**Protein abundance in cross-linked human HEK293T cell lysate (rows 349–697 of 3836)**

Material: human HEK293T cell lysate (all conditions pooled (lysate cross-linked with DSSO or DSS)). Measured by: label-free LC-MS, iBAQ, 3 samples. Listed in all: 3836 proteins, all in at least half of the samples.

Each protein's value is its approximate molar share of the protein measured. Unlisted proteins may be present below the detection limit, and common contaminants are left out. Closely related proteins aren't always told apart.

| rank | gene | protein | amount (%) | found in |
| --- | --- | --- | --- | --- |
| 349 | EIF3H | Eukaryotic translation initiation factor 3 subunit H | 0.057 | 3/3 |
| 350 | MTPN | Myotrophin | 0.057 | 3/3 |
| 351 | NUDC | Nuclear migration protein nudC | 0.056 | 3/3 |
| 352 | SH3BGRL3 | SH3 domain-binding glutamic acid-rich-like protein 3 | 0.056 | 3/3 |
| 353 | MCM3 | DNA replication licensing factor MCM3 | 0.056 | 3/3 |
| 354 | LSM2 | U6 snRNA-associated Sm-like protein LSm2 | 0.056 | 3/3 |
| 355 | EIF2S1 | Eukaryotic translation initiation factor 2 subunit 1 | 0.055 | 3/3 |
| 356 | HMGB1/HMGB1P1 | High mobility group protein B1 | 0.055 | 3/3 |
| 357 | PRPF19 | Pre-mRNA-processing factor 19 | 0.054 | 3/3 |
| 358 | PSMD13 | 26S proteasome non-ATPase regulatory subunit 13 | 0.054 | 3/3 |
| 359 | YBX3 | Y-box-binding protein 3 | 0.054 | 3/3 |
| 360 | NAA10 | N-alpha-acetyltransferase 10 | 0.054 | 3/3 |
| 361 | EIF3E | Eukaryotic translation initiation factor 3 subunit E | 0.054 | 3/3 |
| 362 | AARS1 | Alanine--tRNA ligase, cytoplasmic | 0.054 | 3/3 |
| 363 | PSMD11 | 26S proteasome non-ATPase regulatory subunit 11 | 0.054 | 3/3 |
| 364 | EIF3F | Eukaryotic translation initiation factor 3 subunit F | 0.054 | 3/3 |
| 365 | FUS | RNA-binding protein FUS | 0.053 | 3/3 |
| 366 | UBE2V2 | Ubiquitin-conjugating enzyme E2 variant 2 | 0.053 | 2/3 |
| 367 | MRI1 | Methylthioribose-1-phosphate isomerase | 0.053 | 3/3 |
| 368 | ADH5 | Alcohol dehydrogenase class-3 | 0.053 | 3/3 |
| 369 | JPT1 | Jupiter microtubule associated homolog 1 | 0.053 | 3/3 |
| 370 | MTAP | S-methyl-5'-thioadenosine phosphorylase | 0.053 | 3/3 |
| 371 | SNRPA1 | U2 small nuclear ribonucleoprotein A' | 0.053 | 3/3 |
| 372 | CHORDC1 | Cysteine and histidine-rich domain-containing protein 1 | 0.052 | 3/3 |
| 373 | MYH9 | Myosin-9 | 0.052 | 3/3 |
| 374 | DBI | Acyl-CoA-binding protein | 0.052 | 3/3 |
| 375 | PSMB2 | Proteasome subunit beta type-2 | 0.052 | 3/3 |
| 376 | SNRPE | Small nuclear ribonucleoprotein E | 0.052 | 3/3 |
| 377 | NEDD8 | Ubiquitin-like protein NEDD8 | 0.052 | 3/3 |
| 378 | ATOX1 | Copper transport protein ATOX1 | 0.051 | 3/3 |
| 379 | HYPK | Huntingtin-interacting protein K | 0.051 | 3/3 |
| 380 | CSNK2A1/CSNK2A3 | Casein kinase II subunit alpha | 0.051 | 3/3 |
| 381 | PFDN1 | Prefoldin subunit 1 | 0.051 | 3/3 |
| 382 | PRKCSH | Glucosidase 2 subunit beta | 0.05 | 3/3 |
| 383 | ACTN4 | Alpha-actinin-4 | 0.049 | 3/3 |
| 384 | DDB1 | DNA damage-binding protein 1 | 0.049 | 3/3 |
| 385 | UBE2I | SUMO-conjugating enzyme UBC9 | 0.049 | 3/3 |
| 386 | NPEPPS | Puromycin-sensitive aminopeptidase | 0.049 | 3/3 |
| 387 | SARS1 | Serine--tRNA ligase, cytoplasmic | 0.049 | 3/3 |
| 388 | SF3B3 | Splicing factor 3B subunit 3 | 0.049 | 3/3 |
| 389 | MYL12A/MYL12B/MYL9 | Myosin regulatory light chain 12A | 0.049 | 3/3 |
| 390 | CNBP | CCHC-type zinc finger nucleic acid binding protein | 0.048 | 3/3 |
| 391 | TNPO1 | Transportin-1 | 0.048 | 3/3 |
| 392 | CSE1L | Exportin-2 | 0.048 | 3/3 |
| 393 | PSMA2 | Proteasome subunit alpha type-2 | 0.048 | 3/3 |
| 394 | HSPH1 | Heat shock protein 105 kDa | 0.048 | 3/3 |
| 395 | EIF3B | Eukaryotic translation initiation factor 3 subunit B | 0.048 | 3/3 |
| 396 | EIF4A3 | Eukaryotic initiation factor 4A-III | 0.048 | 3/3 |
| 397 | TBCB | Tubulin-folding cofactor B | 0.048 | 3/3 |
| 398 | DNPH1 | 5-hydroxymethyl-dUMP N-hydrolase | 0.048 | 3/3 |
| 399 | NONO | Non-POU domain-containing octamer-binding protein | 0.047 | 3/3 |
| 400 | BTF3L4 | Transcription factor BTF3 homolog 4 | 0.047 | 3/3 |
| 401 | AHSA1 | Activator of 90 kDa heat shock protein ATPase homolog 1 | 0.047 | 3/3 |
| 402 | STMN1 | Stathmin | 0.047 | 3/3 |
| 403 | SND1 | Staphylococcal nuclease domain-containing protein 1 | 0.047 | 3/3 |
| 404 | RAB11B/RAB11A | Ras-related protein Rab-11B | 0.047 | 3/3 |
| 405 | ADSL | Adenylosuccinate lyase | 0.046 | 3/3 |
| 406 | PDAP1 | 28 kDa heat- and acid-stable phosphoprotein | 0.046 | 3/3 |
| 407 | UCHL3 | Ubiquitin carboxyl-terminal hydrolase isozyme L3 | 0.046 | 3/3 |
| 408 | GARS1 | Glycine--tRNA ligase | 0.046 | 3/3 |
| 409 | HSPD1 | 60 kDa heat shock protein, mitochondrial | 0.045 | 3/3 |
| 410 | CTPS1 | CTP synthase 1 | 0.045 | 3/3 |
| 411 | PSMD2 | 26S proteasome non-ATPase regulatory subunit 2 | 0.045 | 3/3 |
| 412 | PRMT5 | Protein arginine N-methyltransferase 5 | 0.045 | 3/3 |
| 413 | IARS1 | Isoleucine--tRNA ligase, cytoplasmic | 0.044 | 3/3 |
| 414 | MARS1 | Methionine--tRNA ligase, cytoplasmic | 0.044 | 3/3 |
| 415 | ETF1 | Eukaryotic peptide chain release factor subunit 1 | 0.044 | 3/3 |
| 416 | MCM5 | DNA replication licensing factor MCM5 | 0.044 | 3/3 |
| 417 | PSMB1 | Proteasome subunit beta type-1 | 0.044 | 3/3 |
| 418 | DDX17 | Probable ATP-dependent RNA helicase DDX17 | 0.044 | 3/3 |
| 419 | SNRPB2 | U2 small nuclear ribonucleoprotein B'' | 0.044 | 3/3 |
| 420 | RANGAP1 | Ran GTPase-activating protein 1 | 0.044 | 3/3 |
| 421 | PSMC5 | 26S proteasome regulatory subunit 8 | 0.044 | 3/3 |
| 422 | TTLL12 | Tubulin--tyrosine ligase-like protein 12 | 0.044 | 3/3 |
| 423 | MCM2 | DNA replication licensing factor MCM2 | 0.044 | 3/3 |
| 424 | UBE2C | Ubiquitin-conjugating enzyme E2 C | 0.044 | 3/3 |
| 425 | GSTO1 | Glutathione S-transferase omega-1 | 0.044 | 3/3 |
| 426 | SNRPN/SNRPB | Small nuclear ribonucleoprotein-associated protein N | 0.044 | 3/3 |
| 427 | DHX9 | ATP-dependent RNA helicase A | 0.044 | 3/3 |
| 428 | EIF2S2 | Eukaryotic translation initiation factor 2 subunit 2 | 0.044 | 3/3 |
| 429 | SFPQ | Splicing factor, proline- and glutamine-rich | 0.043 | 3/3 |
| 430 | CLNS1A | Methylosome subunit pICln | 0.043 | 3/3 |
| 431 | PPP4C | Serine/threonine-protein phosphatase 4 catalytic subunit | 0.043 | 3/3 |
| 432 | EIF3A | Eukaryotic translation initiation factor 3 subunit A | 0.043 | 3/3 |
| 433 | PPP2CB | Serine/threonine-protein phosphatase 2A catalytic subunit beta isoform | 0.043 | 2/3 |
| 434 | HNRNPL | Heterogeneous nuclear ribonucleoprotein L | 0.043 | 3/3 |
| 435 | GSPT1 | Eukaryotic peptide chain release factor GTP-binding subunit ERF3A | 0.042 | 3/3 |
| 436 | DFFA | DNA fragmentation factor subunit alpha | 0.042 | 3/3 |
| 437 | UBE2M | NEDD8-conjugating enzyme Ubc12 | 0.042 | 3/3 |
| 438 | HDGF | Hepatoma-derived growth factor | 0.042 | 3/3 |
| 439 | PSMD3 | 26S proteasome non-ATPase regulatory subunit 3 | 0.042 | 3/3 |
| 440 | DNAJA2 | DnaJ homolog subfamily A member 2 | 0.042 | 3/3 |
| 441 | NSUN2 | RNA cytosine C(5)-methyltransferase NSUN2 | 0.042 | 3/3 |
| 442 | COPS6 | COP9 signalosome complex subunit 6 | 0.042 | 3/3 |
| 443 | VCL | Vinculin | 0.042 | 3/3 |
| 444 | PGM1 | Phosphoglucomutase-1 | 0.042 | 3/3 |
| 445 | SKP1 | S-phase kinase-associated protein 1 | 0.042 | 3/3 |
| 446 | DUT | Deoxyuridine 5'-triphosphate nucleotidohydrolase, mitochondrial | 0.042 | 3/3 |
| 447 | SRSF1 | Serine/arginine-rich splicing factor 1 | 0.041 | 3/3 |
| 448 | CAPNS1 | Calpain small subunit 1 | 0.041 | 3/3 |
| 449 | IPO7 | Importin-7 | 0.041 | 3/3 |
| 450 | DDX1 | ATP-dependent RNA helicase DDX1 | 0.041 | 3/3 |
| 451 | AK2 | Adenylate kinase 2, mitochondrial | 0.041 | 3/3 |
| 452 | ACTR1A | Alpha-centractin | 0.041 | 3/3 |
| 453 | DNAJC8 | DnaJ homolog subfamily C member 8 | 0.04 | 3/3 |
| 454 | HSPA6/HSPA7 | Heat shock 70 kDa protein 6 | 0.04 | 3/3 |
| 455 | CAPZB | F-actin-capping protein subunit beta | 0.04 | 3/3 |
| 456 | SUGT1 | Protein SGT1 homolog | 0.04 | 3/3 |
| 457 | SF3A3 | Splicing factor 3A subunit 3 | 0.04 | 3/3 |
| 458 | VBP1 | Prefoldin subunit 3 | 0.04 | 3/3 |
| 459 | CRKL | Crk-like protein | 0.039 | 3/3 |
| 460 | GOT1 | Aspartate aminotransferase, cytoplasmic | 0.039 | 3/3 |
| 461 | LSM7 | U6 snRNA-associated Sm-like protein LSm7 | 0.039 | 3/3 |
| 462 | PDCD5 | Programmed cell death protein 5 | 0.039 | 3/3 |
| 463 | SAE1 | SUMO-activating enzyme subunit 1 | 0.039 | 3/3 |
| 464 | MARCKS | Myristoylated alanine-rich C-kinase substrate | 0.039 | 3/3 |
| 465 | PDLIM1 | PDZ and LIM domain protein 1 | 0.038 | 3/3 |
| 466 | LSM5 | U6 snRNA-associated Sm-like protein LSm5 | 0.038 | 3/3 |
| 467 | QARS1 | Glutamine--tRNA ligase | 0.038 | 3/3 |
| 468 | NME2/NME2P1 | Nucleoside diphosphate kinase B | 0.038 | 3/3 |
| 469 | ACP1 | Low molecular weight phosphotyrosine protein phosphatase | 0.038 | 3/3 |
| 470 | BPNT1 | 3'(2'),5'-bisphosphate nucleotidase 1 | 0.038 | 3/3 |
| 471 | PSMD14 | 26S proteasome non-ATPase regulatory subunit 14 | 0.038 | 3/3 |
| 472 | CDK1 | Cyclin-dependent kinase 1 | 0.038 | 3/3 |
| 473 | TFG | Protein TFG | 0.038 | 3/3 |
| 474 | POLR2H | DNA-directed RNA polymerases I, II, and III subunit RPABC3 | 0.038 | 3/3 |
| 475 | PHPT1 | 14 kDa phosphohistidine phosphatase | 0.038 | 3/3 |
| 476 | PPIB | Peptidyl-prolyl cis-trans isomerase B | 0.037 | 3/3 |
| 477 | FEN1 | Flap endonuclease 1 | 0.037 | 3/3 |
| 478 | UBA2 | SUMO-activating enzyme subunit 2 | 0.037 | 3/3 |
| 479 | AIMP2 | Aminoacyl tRNA synthase complex-interacting multifunctional protein 2 | 0.037 | 3/3 |
| 480 | PSMD1 | 26S proteasome non-ATPase regulatory subunit 1 | 0.037 | 3/3 |
| 481 | RAD23B | UV excision repair protein RAD23 homolog B | 0.037 | 3/3 |
| 482 | GMPS | GMP synthase [glutamine-hydrolyzing] | 0.037 | 3/3 |
| 483 | PSMD6 | 26S proteasome non-ATPase regulatory subunit 6 | 0.037 | 3/3 |
| 484 | ITPA | Inosine triphosphate pyrophosphatase | 0.037 | 3/3 |
| 485 | CDK4 | Cyclin-dependent kinase 4 | 0.037 | 3/3 |
| 486 | SNRPA | U1 small nuclear ribonucleoprotein A | 0.037 | 3/3 |
| 487 | CLTA | Clathrin light chain A | 0.037 | 3/3 |
| 488 | MARCKSL1 | MARCKS-related protein | 0.037 | 3/3 |
| 489 | RTRAF | RNA transcription, translation and transport factor protein | 0.037 | 3/3 |
| 490 | WDR77 | Methylosome protein WDR77 | 0.037 | 3/3 |
| 491 | OTUB1 | Ubiquitin thioesterase OTUB1 | 0.036 | 3/3 |
| 492 | OLA1 | Obg-like ATPase 1 | 0.036 | 3/3 |
| 493 | WARS1 | Tryptophan--tRNA ligase, cytoplasmic | 0.036 | 3/3 |
| 494 | UBAP2L | Ubiquitin-associated protein 2-like | 0.036 | 3/3 |
| 495 | COPS4 | COP9 signalosome complex subunit 4 | 0.036 | 3/3 |
| 496 | ASNS | Asparagine synthetase [glutamine-hydrolyzing] | 0.036 | 3/3 |
| 497 | XPO1 | Exportin-1 | 0.035 | 3/3 |
| 498 | GANAB | Neutral alpha-glucosidase AB | 0.035 | 3/3 |
| 499 | SMAP | Small acidic protein | 0.035 | 3/3 |
| 500 | DYNLRB1 | Dynein light chain roadblock-type 1 | 0.035 | 3/3 |
| 501 | PSMD12 | 26S proteasome non-ATPase regulatory subunit 12 | 0.035 | 3/3 |
| 502 | PDIA6 | Protein disulfide-isomerase A6 | 0.035 | 3/3 |
| 503 | TXNDC17 | Thioredoxin domain-containing protein 17 | 0.035 | 3/3 |
| 504 | RRM1 | Ribonucleoside-diphosphate reductase large subunit | 0.035 | 3/3 |
| 505 | CAD | Multifunctional protein CAD | 0.035 | 3/3 |
| 506 | C8orf33 | UPF0488 protein C8orf33 | 0.035 | 3/3 |
| 507 | PDIA4 | Protein disulfide-isomerase A4 | 0.035 | 3/3 |
| 508 | SNRPG/SNRPGP15 | Small nuclear ribonucleoprotein G | 0.035 | 2/3 |
| 509 | PPM1F | Protein phosphatase 1F | 0.035 | 3/3 |
| 510 | PPAT | Amidophosphoribosyltransferase | 0.035 | 3/3 |
| 511 | SF3B5 | Splicing factor 3B subunit 5 | 0.035 | 3/3 |
| 512 | SPTBN2 | Spectrin beta chain, non-erythrocytic 2 | 0.034 | 3/3 |
| 513 | EIF4G1 | Eukaryotic translation initiation factor 4 gamma 1 | 0.034 | 3/3 |
| 514 | RAB1B | Ras-related protein Rab-1B | 0.034 | 3/3 |
| 515 | EIF1AD | Probable RNA-binding protein EIF1AD | 0.034 | 3/3 |
| 516 | RPA2 | Replication protein A 32 kDa subunit | 0.034 | 3/3 |
| 517 | SRSF7 | Serine/arginine-rich splicing factor 7 | 0.034 | 3/3 |
| 518 | ADSS2 | Adenylosuccinate synthetase isozyme 2 | 0.033 | 3/3 |
| 519 | UBL5 | Ubiquitin-like protein 5 | 0.033 | 2/3 |
| 520 | ACTR3 | Actin-related protein 3 | 0.033 | 3/3 |
| 521 | UBE2K | Ubiquitin-conjugating enzyme E2 K | 0.033 | 3/3 |
| 522 | LSM3 | U6 snRNA-associated Sm-like protein LSm3 | 0.033 | 2/3 |
| 523 | HSBP1 | Heat shock factor-binding protein 1 | 0.032 | 3/3 |
| 524 | DHX15 | ATP-dependent RNA helicase DHX15 | 0.032 | 3/3 |
| 525 | NARS1 | Asparagine--tRNA ligase, cytoplasmic | 0.032 | 3/3 |
| 526 | P4HB | Protein disulfide-isomerase | 0.032 | 3/3 |
| 527 | PRPSAP2 | Phosphoribosyl pyrophosphate synthase-associated protein 2 | 0.032 | 3/3 |
| 528 | HEBP2 | Heme-binding protein 2 | 0.032 | 3/3 |
| 529 | LARS1 | Leucine--tRNA ligase, cytoplasmic | 0.032 | 3/3 |
| 530 | TTC4 | Tetratricopeptide repeat protein 4 | 0.032 | 3/3 |
| 531 | CSDE1 | Cold shock domain-containing protein E1 | 0.031 | 3/3 |
| 532 | MAPK1 | Mitogen-activated protein kinase 1 | 0.031 | 3/3 |
| 533 | KHDRBS1 | KH domain-containing, RNA-binding, signal transduction-associated protein 1 | 0.031 | 3/3 |
| 534 | PFDN5 | Prefoldin subunit 5 | 0.031 | 3/3 |
| 535 | NPM3 | Nucleoplasmin-3 | 0.03 | 3/3 |
| 536 | BLVRB | Flavin reductase (NADPH) | 0.03 | 3/3 |
| 537 | COPS3 | COP9 signalosome complex subunit 3 | 0.03 | 3/3 |
| 538 | GRHPR | Glyoxylate reductase/hydroxypyruvate reductase | 0.03 | 3/3 |
| 539 | CDO1 | Cysteine dioxygenase type 1 | 0.03 | 2/3 |
| 540 | CAND1 | Cullin-associated NEDD8-dissociated protein 1 | 0.03 | 3/3 |
| 541 | HARS1 | Histidine--tRNA ligase, cytoplasmic | 0.03 | 3/3 |
| 542 | WDR1 | WD repeat-containing protein 1 | 0.03 | 3/3 |
| 543 | RAB7A | Ras-related protein Rab-7a | 0.03 | 3/3 |
| 544 | AK1 | Adenylate kinase isoenzyme 1 | 0.03 | 3/3 |
| 545 | SUMO1 | Small ubiquitin-related modifier 1 | 0.03 | 3/3 |
| 546 | S100A11 | Protein S100-A11 | 0.03 | 3/3 |
| 547 | RPA1 | Replication protein A 70 kDa DNA-binding subunit | 0.029 | 3/3 |
| 548 | KCTD12 | BTB/POZ domain-containing protein KCTD12 | 0.029 | 3/3 |
| 549 | EIF4E | Eukaryotic translation initiation factor 4E | 0.029 | 3/3 |
| 550 | SBDS | Ribosome maturation protein SBDS | 0.029 | 3/3 |
| 551 | DCTN2 | Dynactin subunit 2 | 0.029 | 3/3 |
| 552 | PPIL1 | Peptidyl-prolyl cis-trans isomerase-like 1 | 0.029 | 3/3 |
| 553 | COPE | Coatomer subunit epsilon | 0.029 | 3/3 |
| 554 | PITPNB | Phosphatidylinositol transfer protein beta isoform | 0.029 | 3/3 |
| 555 | BCCIP | BRCA2 and CDKN1A-interacting protein | 0.029 | 3/3 |
| 556 | PIN1 | Peptidyl-prolyl cis-trans isomerase NIMA-interacting 1 | 0.029 | 3/3 |
| 557 | FARSB | Phenylalanine--tRNA ligase beta subunit | 0.028 | 3/3 |
| 558 | FSCN1 | Fascin | 0.028 | 3/3 |
| 559 | RPS29 | Small ribosomal subunit protein uS14 | 0.028 | 3/3 |
| 560 | EIF3G | Eukaryotic translation initiation factor 3 subunit G | 0.028 | 3/3 |
| 561 | ARF4 | ADP-ribosylation factor 4 | 0.028 | 3/3 |
| 562 | ABCE1 | ATP-binding cassette sub-family E member 1 | 0.028 | 3/3 |
| 563 | PRDX5 | Peroxiredoxin-5, mitochondrial | 0.028 | 3/3 |
| 564 | PSMD10 | 26S proteasome non-ATPase regulatory subunit 10 | 0.028 | 3/3 |
| 565 | IGF2BP3 | Insulin-like growth factor 2 mRNA-binding protein 3 | 0.028 | 3/3 |
| 566 | EIF3M | Eukaryotic translation initiation factor 3 subunit M | 0.028 | 3/3 |
| 567 | VARS1 | Valine--tRNA ligase | 0.028 | 3/3 |
| 568 | AAMP | Angio-associated migratory cell protein | 0.028 | 3/3 |
| 569 | UBXN1 | UBX domain-containing protein 1 | 0.028 | 3/3 |
| 570 | SMS | Spermine synthase | 0.028 | 3/3 |
| 571 | SEC13 | Protein SEC13 homolog | 0.028 | 3/3 |
| 572 | MYG1 | MYG1 exonuclease | 0.028 | 3/3 |
| 573 | UFM1 | Ubiquitin-fold modifier 1 | 0.027 | 3/3 |
| 574 | ADI1 | Acireductone dioxygenase | 0.027 | 3/3 |
| 575 | NAA50 | N-alpha-acetyltransferase 50 | 0.027 | 3/3 |
| 576 | ZNRD2 | Protein ZNRD2 | 0.027 | 3/3 |
| 577 | SUPT16H | FACT complex subunit SPT16 | 0.027 | 3/3 |
| 578 | UCK2 | Uridine-cytidine kinase 2 | 0.027 | 3/3 |
| 579 | SCRN1 | Secernin-1 | 0.027 | 3/3 |
| 580 | RNPEP | Aminopeptidase B | 0.027 | 3/3 |
| 581 | PDCD6IP | Programmed cell death 6-interacting protein | 0.027 | 3/3 |
| 582 | ACTR2 | Actin-related protein 2 | 0.026 | 3/3 |
| 583 | SKIC8 | Superkiller complex protein 8 | 0.026 | 3/3 |
| 584 | COPB1 | Coatomer subunit beta | 0.026 | 3/3 |
| 585 | TSR1 | Pre-rRNA-processing protein TSR1 homolog | 0.026 | 3/3 |
| 586 | HSPBP1 | Hsp70-binding protein 1 | 0.026 | 3/3 |
| 587 | NAMPT | Nicotinamide phosphoribosyltransferase | 0.026 | 3/3 |
| 588 | ATXN10 | Ataxin-10 | 0.026 | 3/3 |
| 589 | SF3B1 | Splicing factor 3B subunit 1 | 0.026 | 3/3 |
| 590 | DNAJC7 | DnaJ homolog subfamily C member 7 | 0.026 | 3/3 |
| 591 | U2AF1 | Splicing factor U2AF 35 kDa subunit | 0.026 | 3/3 |
| 592 | AP1B1 | AP-1 complex subunit beta-1 | 0.026 | 3/3 |
| 593 | FARSA | Phenylalanine--tRNA ligase alpha subunit | 0.026 | 3/3 |
| 594 | SORD | Sorbitol dehydrogenase | 0.026 | 3/3 |
| 595 | HDDC2 | 5'-deoxynucleotidase HDDC2 | 0.026 | 3/3 |
| 596 | SNRNP70 | U1 small nuclear ribonucleoprotein 70 kDa | 0.026 | 3/3 |
| 597 | ELAVL1 | ELAV-like protein 1 | 0.026 | 3/3 |
| 598 | USP5 | Ubiquitin carboxyl-terminal hydrolase 5 | 0.026 | 3/3 |
| 599 | HNRNPF | Heterogeneous nuclear ribonucleoprotein F | 0.026 | 3/3 |
| 600 | KPNA3 | Importin subunit alpha-4 | 0.026 | 3/3 |
| 601 | KPNA6/KPNA5 | Importin subunit alpha-7 | 0.026 | 3/3 |
| 602 | PABPC4 | Polyadenylate-binding protein 4 | 0.026 | 3/3 |
| 603 | CDV3 | Protein CDV3 homolog | 0.025 | 3/3 |
| 604 | PSPH | Phosphoserine phosphatase | 0.025 | 3/3 |
| 605 | IDH1 | Isocitrate dehydrogenase [NADP] cytoplasmic | 0.025 | 3/3 |
| 606 | GPS1 | COP9 signalosome complex subunit 1 | 0.025 | 3/3 |
| 607 | CLTB | Clathrin light chain B | 0.025 | 3/3 |
| 608 | TPD52L2 | Tumor protein D54 | 0.025 | 3/3 |
| 609 | TLN1 | Talin-1 | 0.025 | 3/3 |
| 610 | SNRNP200 | U5 small nuclear ribonucleoprotein 200 kDa helicase | 0.025 | 3/3 |
| 611 | FUBP1 | Far upstream element-binding protein 1 | 0.025 | 3/3 |
| 612 | EIF3J | Eukaryotic translation initiation factor 3 subunit J | 0.025 | 3/3 |
| 613 | HSPA4L | Heat shock 70 kDa protein 4L | 0.025 | 3/3 |
| 614 | NAA15 | N-alpha-acetyltransferase 15, NatA auxiliary subunit | 0.025 | 3/3 |
| 615 | GLOD4 | Glyoxalase domain-containing protein 4 | 0.025 | 3/3 |
| 616 | CANX | Calnexin | 0.025 | 3/3 |
| 617 | PRDX4 | Peroxiredoxin-4 | 0.025 | 3/3 |
| 618 | GSTM3 | Glutathione S-transferase Mu 3 | 0.025 | 3/3 |
| 619 | GALK1 | Galactokinase | 0.025 | 3/3 |
| 620 | PSME2 | Proteasome activator complex subunit 2 | 0.025 | 3/3 |
| 621 | NT5DC1 | 5'-nucleotidase domain-containing protein 1 | 0.025 | 3/3 |
| 622 | TRAPPC3 | Trafficking protein particle complex subunit 3 | 0.025 | 3/3 |
| 623 | ARF5 | ADP-ribosylation factor 5 | 0.024 | 3/3 |
| 624 | LSM6 | U6 snRNA-associated Sm-like protein LSm6 | 0.024 | 2/3 |
| 625 | DRG1 | Developmentally-regulated GTP-binding protein 1 | 0.024 | 3/3 |
| 626 | PNPO | Pyridoxine-5'-phosphate oxidase | 0.024 | 3/3 |
| 627 | DDX6 | Probable ATP-dependent RNA helicase DDX6 | 0.024 | 3/3 |
| 628 | NSFL1C | NSFL1 cofactor p47 | 0.024 | 3/3 |
| 629 | THOC3 | THO complex subunit 3 | 0.024 | 3/3 |
| 630 | PGP | Glycerol-3-phosphate phosphatase | 0.024 | 3/3 |
| 631 | EIF5 | Eukaryotic translation initiation factor 5 | 0.024 | 3/3 |
| 632 | CPNE3 | Copine-3 | 0.024 | 3/3 |
| 633 | PPP5C | Serine/threonine-protein phosphatase 5 | 0.024 | 3/3 |
| 634 | ATP6V1A | V-type proton ATPase catalytic subunit A | 0.024 | 3/3 |
| 635 | SRSF5 | Serine/arginine-rich splicing factor 5 | 0.024 | 3/3 |
| 636 | BAG2 | BAG family molecular chaperone regulator 2 | 0.024 | 3/3 |
| 637 | FDPS | Farnesyl pyrophosphate synthase | 0.024 | 3/3 |
| 638 | ANXA7 | Annexin A7 | 0.023 | 3/3 |
| 639 | MPI | Mannose-6-phosphate isomerase | 0.023 | 3/3 |
| 640 | ZNF428 | Zinc finger protein 428 | 0.023 | 3/3 |
| 641 | PSME1 | Proteasome activator complex subunit 1 | 0.023 | 3/3 |
| 642 | CYRIB | CYFIP-related Rac1 interactor B | 0.023 | 3/3 |
| 643 | ARPC2 | Actin-related protein 2/3 complex subunit 2 | 0.023 | 3/3 |
| 644 | CBFB | Core-binding factor subunit beta | 0.023 | 3/3 |
| 645 | G6PD | Glucose-6-phosphate 1-dehydrogenase | 0.023 | 3/3 |
| 646 | G3BP2 | Ras GTPase-activating protein-binding protein 2 | 0.023 | 3/3 |
| 647 | SRP19 | Signal recognition particle 19 kDa protein | 0.023 | 3/3 |
| 648 | CBR3 | Carbonyl reductase [NADPH] 3 | 0.023 | 3/3 |
| 649 | UMPS | Uridine 5'-monophosphate synthase | 0.023 | 3/3 |
| 650 | PRPS2 | Ribose-phosphate pyrophosphokinase 2 | 0.023 | 3/3 |
| 651 | TXNRD1 | Thioredoxin reductase 1, cytoplasmic | 0.022 | 3/3 |
| 652 | NUP43 | Nucleoporin Nup43 | 0.022 | 3/3 |
| 653 | EXOSC6 | Exosome complex component MTR3 | 0.022 | 3/3 |
| 654 | CIRBP | Cold-inducible RNA-binding protein | 0.022 | 3/3 |
| 655 | MAT2B | Methionine adenosyltransferase 2 subunit beta | 0.022 | 3/3 |
| 656 | DDX19B | ATP-dependent RNA helicase DDX19B | 0.022 | 3/3 |
| 657 | PRPF8 | Pre-mRNA-processing-splicing factor 8 | 0.022 | 3/3 |
| 658 | IPO4 | Importin-4 | 0.022 | 3/3 |
| 659 | ARPC5 | Actin-related protein 2/3 complex subunit 5 | 0.022 | 3/3 |
| 660 | UBA3 | NEDD8-activating enzyme E1 catalytic subunit | 0.022 | 3/3 |
| 661 | ALDH9A1 | 4-trimethylaminobutyraldehyde dehydrogenase | 0.022 | 3/3 |
| 662 | KHSRP | Far upstream element-binding protein 2 | 0.022 | 3/3 |
| 663 | NMT1 | Glycylpeptide N-tetradecanoyltransferase 1 | 0.022 | 3/3 |
| 664 | EXOSC4 | Exosome complex component RRP41 | 0.022 | 3/3 |
| 665 | EWSR1 | RNA-binding protein EWS | 0.022 | 3/3 |
| 666 | GNPDA1 | Glucosamine-6-phosphate deaminase 1 | 0.022 | 3/3 |
| 667 | PTMA | Prothymosin alpha | 0.022 | 3/3 |
| 668 | HSPB1 | Heat shock protein beta-1 | 0.022 | 3/3 |
| 669 | LSM8 | U6 snRNA-associated Sm-like protein LSm8 | 0.022 | 3/3 |
| 670 | ARL3 | ADP-ribosylation factor-like protein 3 | 0.022 | 3/3 |
| 671 | EIF4EBP1 | Eukaryotic translation initiation factor 4E-binding protein 1 | 0.022 | 2/3 |
| 672 | COPS5 | COP9 signalosome complex subunit 5 | 0.021 | 3/3 |
| 673 | SAR1B | Small COPII coat GTPase SAR1B | 0.021 | 3/3 |
| 674 | VPS35 | Vacuolar protein sorting-associated protein 35 | 0.021 | 3/3 |
| 675 | UCHL5 | Ubiquitin carboxyl-terminal hydrolase isozyme L5 | 0.021 | 3/3 |
| 676 | RPE | Ribulose-phosphate 3-epimerase | 0.021 | 3/3 |
| 677 | PFN2 | Profilin-2 | 0.021 | 3/3 |
| 678 | EIF4B | Eukaryotic translation initiation factor 4B | 0.021 | 3/3 |
| 679 | SNRNP40 | U5 small nuclear ribonucleoprotein 40 kDa protein | 0.021 | 3/3 |
| 680 | STUB1 | E3 ubiquitin-protein ligase CHIP | 0.021 | 3/3 |
| 681 | METAP2 | Methionine aminopeptidase 2 | 0.021 | 3/3 |
| 682 | SNRPC | U1 small nuclear ribonucleoprotein C | 0.021 | 3/3 |
| 683 | HNRNPUL1 | Heterogeneous nuclear ribonucleoprotein U-like protein 1 | 0.021 | 3/3 |
| 684 | RO60 | RNA-binding protein RO60 | 0.021 | 3/3 |
| 685 | PGRMC1 | Membrane-associated progesterone receptor component 1 | 0.021 | 3/3 |
| 686 | BCAT1 | Branched-chain-amino-acid aminotransferase, cytosolic | 0.021 | 3/3 |
| 687 | DDX21 | Nucleolar RNA helicase 2 | 0.021 | 3/3 |
| 688 | BLVRA | Biliverdin reductase A | 0.021 | 3/3 |
| 689 | AASDHPPT | L-aminoadipate-semialdehyde dehydrogenase-phosphopantetheinyl transferase | 0.021 | 3/3 |
| 690 | COPA | Coatomer subunit alpha | 0.021 | 3/3 |
| 691 | IQGAP1 | Ras GTPase-activating-like protein IQGAP1 | 0.021 | 3/3 |
| 692 | ARPC1A | Actin-related protein 2/3 complex subunit 1A | 0.021 | 3/3 |
| 693 | HMGCS1 | Hydroxymethylglutaryl-CoA synthase, cytoplasmic | 0.021 | 3/3 |
| 694 | GINS2 | DNA replication complex GINS protein PSF2 | 0.02 | 3/3 |
| 695 | TRMT112 | Multifunctional methyltransferase subunit TRM112-like protein | 0.02 | 3/3 |
| 696 | USP14 | Ubiquitin carboxyl-terminal hydrolase 14 | 0.02 | 3/3 |
| 697 | COPB2 | Coatomer subunit beta' | 0.02 | 3/3 |